Felis catus AHNAK nucleoprotein (A0A337S8X8)

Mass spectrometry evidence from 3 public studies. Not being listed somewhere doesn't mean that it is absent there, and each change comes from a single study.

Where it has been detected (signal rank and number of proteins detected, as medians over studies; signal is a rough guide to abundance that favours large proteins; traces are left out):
- connective tissue  #230 of 1800 (1 study)
- adipose tissue  #180 of 350 (1 study)
- blood serum  #610 of 1600 (1 study)
- oocytes  #1100 of 3200 (1 study)
- skeletal muscle  #1100 of 2100 (1 study)